Caenorhabditis elegans pud-2.1, Protein Up-regulated in Daf-2(Gf) [G5EBF3]

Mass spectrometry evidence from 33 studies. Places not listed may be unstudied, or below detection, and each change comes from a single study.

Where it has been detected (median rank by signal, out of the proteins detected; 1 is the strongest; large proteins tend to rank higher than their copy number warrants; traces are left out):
* dauer larva | #18 of 3100 (1 study)
* larva | #45 of 3300 (1 study)
* gonad | #51 of 2500 (1 study)
* L4 larva | #68 of 1700 (1 study)
* whole body | #98 of 3300 (8 studies, middle half 69 to 140)
* whole organism | #170 of 4100 (6 studies, 19 to 270)
* whole animal | #330 of 4700 (4 studies, 220 to 2800)
* young adult | #330 of 3000 (4 studies, 41 to 600)
* intestine | #280 of 2100 (1 study)
* adult worm | #300 of 1900 (1 study)
* whole worm | #320 of 1400 (1 study)
* germline | #240 of 720 (1 study)

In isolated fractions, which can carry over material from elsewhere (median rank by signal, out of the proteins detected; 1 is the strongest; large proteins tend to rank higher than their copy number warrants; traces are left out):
* whole animal, insoluble fraction | #350 of 3900 (1 study)
* whole-animal lysate, soluble fraction | #370 of 4000 (1 study)
* whole animal, polysomes | #390 of 2900 (1 study)

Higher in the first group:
* adult day 10 vs adult day 1 [single whole adult Caenorhabditis elegans worms]: 6.8× (n=10)
* adult day 5 vs adult day 1 [single whole adult Caenorhabditis elegans worms]: 46× (n=11)
* added Sip1 vs no added chaperone [soluble fraction of lysate from non-synchronized hsp-17 deletion Caenorhabditis elegans heated at 37 °C]: 1.7× (n=4)
* daf-2(e1370) vs wild type, both at day 15 of adulthood [whole adult C. elegans worms]: 8× (n=4)
* Pseudomonas aeruginosa PA14 infection vs E. coli OP50 in wild-type worms [whole adult Caenorhabditis elegans wild-type N2 worms]: 2.1× (n=5)
* Pseudomonas aeruginosa PA14 infection vs E. coli OP50 in npr-8 mutant worms [whole adult Caenorhabditis elegans npr-8 mutant worms]: 2.3× (n=5)
* cisplatin (300 ug/ml, 6 h) vs untreated [1-day-old adult Caenorhabditis elegans wild-type worms]: 2.1× (n=4)
* cisplatin (300 ug/ml, 6 h) vs untreated, in sek-1 mutants [1-day-old adult Caenorhabditis elegans sek-1 mutant worms]: 1.7× (n=4)

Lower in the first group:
* adult day 10 vs adult day 5 [single whole adult Caenorhabditis elegans worms]: 5.3× (n=10)
* mobility class C vs mobility class A [single whole aged Caenorhabditis elegans worms]: 1.7× (n=10)
* lin-52(n771) mutant vs wild type, both mock-treated [whole L1 larvae of Caenorhabditis elegans]: 2× (n=5)
* UV-B (60 mJ/cm2, 6 h) vs mock treatment [whole L1 larvae of Caenorhabditis elegans (wild type N2)]: 4.6× (n=5)
* UV-B (60 mJ/cm2, 6 h) vs mock treatment [whole L1 larvae of Caenorhabditis elegans lin-52(n771) mutants]: 4× (n=5)
* tent-5(tm3504) mutant vs wild type [whole L4 larvae of Caenorhabditis elegans]: 2.1× (n=8)
* L3 larvae (exiting dauer) vs dauer larvae [whole daf-2(e1370) mutant Caenorhabditis elegans larvae]: 1.7× (n=3)
* day 6 vs day 0, wild type [insoluble protein aggregates from Caenorhabditis elegans]: 10× (n=3)
* ufd-3 mutant vs wild type [whole Caenorhabditis elegans worms]: 1.8× (n=3)
* day 15 vs day 1 of adulthood, wild type [whole adult C. elegans worms]: 11× (n=4)
* ncl-1 RNAi vs control RNAi at adult day 12 [whole adult Caenorhabditis elegans worms fed E. coli HT115]: 1.7× (n=5)
* adult day 12 vs adult day 2, both control RNAi [whole adult Caenorhabditis elegans worms fed E. coli HT115]: 3.4× (n=5)
* vhl-1(ok161) mutant vs wild type [young adult Caenorhabditis elegans worms]: 1.8× (n=3)
* 200 µg/mL silica nanoparticles vs water mock control [whole 4-day-old adult Caenorhabditis elegans EG1285 unc-47p::GFP GABAergic reporter worms]: 6× (n=6)

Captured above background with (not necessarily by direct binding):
* DAF-16::TurboID pull-down in daf-2(e1370) vs control line pull-down [streptavidin pull-downs of biotinylated proteins from whole Caenorhabditis elegans animals]: quantified only in DAF-16 daf-2 (n=3)
* ENDU-2::EGFP pull-down vs control pull-down [anti-GFP immunoprecipitates from Caenorhabditis elegans animals]: quantified only in ENDU-2 IP (n=2)

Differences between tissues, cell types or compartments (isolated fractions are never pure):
* gonad vs intestine, single-worm tissue [Caenorhabditis elegans]: 5.3× higher (n=6)